Selectivity of 10 µM acalabrutinib across probe-labelled kinases in human MV4-11 cells

In this competition experiment, MV4-11 leukaemia cells were pretreated with a high concentration of acalabrutinib, a covalent BTK inhibitor, before labelling with the pan-kinase probe XO44. Probe-bound proteins were enriched on streptavidin and measured by label-free mass spectrometry. Kinases occupied by the drug are shielded from the probe and so appear reduced.

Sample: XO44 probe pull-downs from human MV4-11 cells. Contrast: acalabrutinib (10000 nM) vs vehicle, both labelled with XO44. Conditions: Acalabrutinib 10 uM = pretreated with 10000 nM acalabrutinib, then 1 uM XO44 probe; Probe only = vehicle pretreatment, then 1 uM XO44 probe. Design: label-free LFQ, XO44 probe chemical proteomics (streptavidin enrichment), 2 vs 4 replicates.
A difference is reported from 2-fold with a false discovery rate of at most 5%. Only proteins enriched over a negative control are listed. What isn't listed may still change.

Of 193 proteins compared, none was higher and 2 lower in “Acalabrutinib 10 uM” than in “Probe only”.

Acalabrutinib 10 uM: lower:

| gene name | protein id | factor | replicates agreeing |
| --- | --- | --- | --- |
| TEC | P42680 | 1100x | 2/2 |
| BTK | Q06187 | 78x | 2/2 |

At this high concentration, the Tec-family kinases TEC and BTK are clearly competed. TEC falls close to the detection limit, so its very large fold change mostly reflects loss of signal rather than a precise ratio.